Title: Bola1 BolA-like protein 1, Mus musculus (entries 1 to 150 of 301)

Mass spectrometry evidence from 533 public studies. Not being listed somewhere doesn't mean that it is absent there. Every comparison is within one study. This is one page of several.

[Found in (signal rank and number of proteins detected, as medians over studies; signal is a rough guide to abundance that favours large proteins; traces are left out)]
- orthotopic ovarian tumor	no. 330 of 930 (1 study)
- small cell lung cancer cells	no. 880 of 5700 (1 study)
- RAW264.7 cells	no. 880 of 5100 (4 studies, 470 to 1300)
- BV-2 cells	no. 1000 of 6000 (5 studies, 930 to 1300)
- BMA3.1A7 cells	no. 1000 of 5500 (1 study)
- pancreatic cancer organoids	no. 1100 of 5100 (1 study)
- gonadal adipose tissue	no. 1200 of 6400 (1 study)
- pancreatic cancer cells	no. 1300 of 7100 (1 study)
- pancreatic epithelial cells	no. 1100 of 5400 (1 study)
- epididymal white adipose tissue	no. 1200 of 6200 (3 studies, 1000 to 2300)
- hematopoietic progenitor cells	no. 1300 of 6600 (1 study)
- Renca cells	no. 500 of 920 (1 study)
- renal proximal tubule cells	no. 750 of 2000 (1 study)
- mIMCD-3 cells	no. 1200 of 5100 (2 studies, 1100 to 1300)
- pancreas	no. 1500 of 7000 (3 studies, 1400 to 1900)
- hepatocytes	no. 1300 of 5300 (4 studies, 420 to 3400)
- immortalized bone marrow-derived macrophages	no. 1200 of 4400 (5 studies, 860 to 1400)
- primary hepatocytes	no. 1200 of 4900 (2 studies, 510 to 2000)
- rectus femoris muscle	no. 940 of 2700 (1 study)
- gastrocnemius muscle	no. 1000 of 3100 (6 studies, 870 to 1500)
- large intestine	no. 1600 of 7300 (1 study)
- right ventricle	no. 1300 of 4900 (3 studies, 1300 to 1500)
- GT1-7 cells	no. 1100 of 3700 (1 study)
- left ventricle	no. 1300 of 4700 (6 studies, 1100 to 2200)
- hepatoma cells	no. 1800 of 8600 (1 study)
- oocytes and preimplantation embryos	no. 980 of 2600 (1 study)
- quadriceps muscle	no. 1200 of 4200 (2 studies, 1100 to 1400)
- mast cells	no. 1600 of 6600 (1 study)
- Neuro-2a cells	no. 1600 of 6900 (3 studies, 1200 to 3300)
- subcutaneous white adipose tissue	no. 1600 of 6100 (3 studies, 1300 to 1600)
- hypothalamus	no. 1600 of 6200 (6 studies, 1200 to 2400)
- lung adenocarcinoma cells	no. 1500 of 5500 (1 study)
- intestinal organoids	no. 1400 of 4600 (3 studies, 1300 to 2200)
- reticulocytes	no. 910 of 1900 (1 study)
- cardiac outflow tract	no. 1700 of 6200 (1 study)
- pancreatic beta cells	no. 1100 of 2700 (2 studies, 320 to 1900)
- AML cells	no. 1600 of 5600 (1 study)
- neuroblastoma tumor	no. 2000 of 8200 (2 studies, 1100 to 2800)
- MIN6 cells	no. 1600 of 5600 (2 studies, 1500 to 1800)
- skeletal muscle	no. 1300 of 3600 (13 studies, middle half 990 to 1500)
- intestine	no. 2000 of 7800 (2 studies, 1200 to 2700)
- pancreatic islets	no. 1700 of 5900 (3 studies, 1500 to 2100)
- heart	no. 1400 of 3800 (28 studies, middle half 1000 to 1800)
- bone marrow	no. 1800 of 6200 (3 studies, 1300 to 2600)
- blastocyst	no. 1500 of 4400 (3 studies, 1200 to 1700)
- Hepa 1-6 cells	no. 1800 of 6100 (2 studies, 1100 to 2600)
- soleus muscle	no. 1600 of 4500 (6 studies, 540 to 2100)
- heart left ventricle	no. 920 of 1500 (3 studies, 890 to 940)
- intestinal epithelial cells	no. 2000 of 7300 (1 study)
- astrocytes	no. 2000 of 6800 (2 studies, 1700 to 2200)
- ovary	no. 2000 of 6900 (2 studies, 1700 to 2200)
- Ba/F3 cells	no. 1700 of 4900 (3 studies, 1200 to 1800)
- thymus	no. 2100 of 7800 (3 studies, 2100 to 2200)
- CD8+ T cells	no. 2000 of 6600 (11 studies, middle half 1700 to 2900)
- brain endothelial cells	no. 1700 of 4900 (4 studies, 1600 to 2400)
- liver	no. 1700 of 5000 (74 studies, middle half 1300 to 2200)
- morula	no. 1600 of 4300 (2 studies, 1300 to 1900)
- triceps brachii muscle	no. 1100 of 2000 (1 study)
- stomach	no. 2200 of 7700 (3 studies, 1900 to 2600)
- muscle-tendon junction	no. 1500 of 3400 (1 study)
- leukemia stem cells	no. 2000 of 6100 (2 studies, 1900 to 2100)
- cerebellum	no. 1900 of 5500 (7 studies, 1700 to 2700)
- 4-cell embryo	no. 1500 of 3600 (2 studies, 1200 to 1800)
- LM3 cells	no. 1900 of 5800 (1 study)
- glomerulus	no. 2000 of 6200 (4 studies, 620 to 2500)
- E0771 cells	no. 2000 of 6000 (1 study)
- kidney tubules	no. 2000 of 6100 (2 studies, 1500 to 2500)
- J774A.1 cells	no. 2000 of 5900 (1 study)
- full-grown oocytes	no. 1200 of 2200 (1 study)
- blood progenitor cells	no. 2400 of 8300 (1 study)
- kidney	no. 1900 of 5500 (20 studies, middle half 1600 to 3000)
- late 2-cell embryo	no. 1900 of 5200 (2 studies, 1500 to 2300)
- heart infarct border zone	no. 1400 of 2900 (1 study)
- right atrium	no. 1900 of 5500 (2 studies, 1600 to 2300)
- kidney glomerulus	no. 2500 of 8800 (1 study)
- embryonic cerebral cortex	no. 2100 of 6200 (2 studies, 2000 to 2100)
- Paneth cells (Mus musculus with Salmonella enterica)	no. 1800 of 4600 (1 study)
- bone marrow inflammatory monocytes	no. 2200 of 6700 (1 study)
- forepaw	no. 1100 of 1800 (1 study)
- femur	no. 2100 of 6200 (1 study)
- jejunum	no. 2200 of 6700 (2 studies, 2100 to 2300)
- activated T cells	no. 1300 of 2300 (1 study)
- RAW264.7 cells (Mus musculus with Streptococcus suis)	no. 1400 of 2800 (1 study)
- brown adipose tissue	no. 1900 of 4700 (7 studies, 1400 to 3400)
- reprogrammed hepatocytes	no. 1700 of 3800 (1 study)
- tibialis anterior muscle	no. 1300 of 2400 (2 studies, 940 to 1700)
- CGR8 cells	no. 2100 of 6000 (1 study)
- microglia	no. 2200 of 6300 (7 studies, 1500 to 4700)
- peritoneal macrophages	no. 2200 of 6800 (1 study)
- gonadal white adipocytes	no. 2400 of 7600 (1 study)
- neural stem cells	no. 1700 of 4000 (3 studies, 1500 to 5400)
- cortical cultures	no. 1400 of 2700 (2 studies, 470 to 2400)
- NCU10K cells	no. 1700 of 3600 (1 study)
- left atrium	no. 2000 of 5300 (2 studies, 1700 to 2300)
- mini-oocytes	no. 2200 of 6000 (1 study)
- cytotoxic T cells	no. 2300 of 6600 (5 studies, 2000 to 3000)
- Paneth cells	no. 1900 of 4600 (1 study)
- kidney medullary cells	no. 1800 of 4200 (1 study)
- 8-cell embryo	no. 1800 of 3900 (2 studies, 1600 to 1900)
- splenic red pulp macrophages	no. 2300 of 6400 (1 study)
- prostate	no. 1600 of 3100 (2 studies, 1500 to 1700)
- 1-cell embryo	no. 1400 of 2500 (1 study)
- embryonic stem cells	no. 2000 of 4900 (21 studies, middle half 1700 to 2500)
- cardiomyocytes	no. 2200 of 5800 (2 studies, 1900 to 2500)
- cortex	no. 2100 of 5400 (2 studies, 1300 to 2900)
- neural progenitor cells	no. 2000 of 4600 (2 studies, 1600 to 2400)
- Hoxb8 progenitor cells	no. 2000 of 4800 (1 study)
- pluripotent stem cells	no. 2500 of 7000 (1 study)
- 3T3-L1 adipocytes	no. 1600 of 3000 (1 study)
- lung	no. 2400 of 6300 (15 studies, middle half 1700 to 2700)
- spleen	no. 2500 of 7000 (10 studies, middle half 2200 to 2700)
- immortalized macrophages	no. 2100 of 4900 (1 study)
- glomeruli	no. 3000 of 9700 (1 study)
- primary myoblasts	no. 2300 of 6000 (1 study)
- cortical neurons	no. 2200 of 5500 (5 studies, 1500 to 2900)
- retinal progenitor cells	no. 2100 of 4700 (1 study)
- visceral adipose tissue	no. 2400 of 6300 (2 studies, 1300 to 3500)
- activated splenocytes	no. 2200 of 5000 (1 study)
- Purkinje cells	no. 1600 of 2600 (1 study)
- lung tumor	no. 2100 of 4400 (1 study)
- embryonic fibroblasts	no. 2400 of 5900 (20 studies, middle half 1900 to 2900)
- MutuDC cells	no. 2600 of 6400 (1 study)
- cecum	no. 2100 of 4200 (1 study)
- AML12 cells	no. 2000 of 4100 (3 studies, 1900 to 2100)
- pelvis	no. 2500 of 6100 (1 study)
- CD4+ T cells	no. 2500 of 6100 (5 studies, 1400 to 2800)
- muscle stem cells	no. 2500 of 5900 (2 studies, 2000 to 2900)
- cerebral cortex	no. 2600 of 6500 (10 studies, middle half 2200 to 3100)
- muscle	no. 1900 of 3500 (2 studies, 1500 to 2400)
- peripheral nerve	no. 1800 of 2900 (1 study)
- mammary tumor cells	no. 1700 of 2800 (2 studies, 1700 to 1800)
- subcutaneous adipose tissue	no. 2600 of 6200 (2 studies, 1600 to 3600)
- forearm bone	no. 2600 of 6400 (1 study)
- aorta	no. 2200 of 4400 (3 studies, 1700 to 2400)
- MII oocytes	no. 2400 of 5200 (3 studies, 1300 to 3500)
- brain	no. 2500 of 5800 (27 studies, middle half 2100 to 2900)
- sperm	no. 2200 of 4200 (3 studies, 1100 to 2500)
- retina	no. 2300 of 4800 (7 studies, 1200 to 3400)
- bone marrow pro/pre-B cells	no. 2200 of 4200 (1 study)
- spinal cord	no. 2500 of 5400 (2 studies, 2400 to 2600)
- marginal zone B cells	no. 2400 of 4900 (1 study)
- splenic marginal zone B cells	no. 2400 of 4900 (1 study)
- spinal cord neural stem cells	no. 2500 of 5400 (1 study)
- hippocampus	no. 2500 of 5100 (20 studies, middle half 1900 to 2900)
- cortical cultures (Mus musculus with Human alphaherpesvirus 1)	no. 2200 of 4100 (1 study)
- adipose tissue	no. 2800 of 6500 (1 study)
- colon	no. 2700 of 6100 (6 studies, 1600 to 4200)
- IMG microglial cells	no. 3100 of 7700 (2 studies, 2200 to 3900)
- neocortex	no. 2500 of 5100 (1 study)
- corpus callosum	no. 2500 of 5100 (2 studies, 2300 to 2700)